FIS1, Mitochondrial fission 1 protein, Cavia porcellus [H0W5R7]

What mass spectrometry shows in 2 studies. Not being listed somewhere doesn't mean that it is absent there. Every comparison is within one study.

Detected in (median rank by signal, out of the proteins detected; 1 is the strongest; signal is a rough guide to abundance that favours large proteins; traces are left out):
- cochlea	rank 890 of 1300 (1 study)
- choroid	rank 2300 of 6700 (1 study)
- retina	rank 2400 of 6600 (1 study)
- sclera	rank 2700 of 6100 (1 study)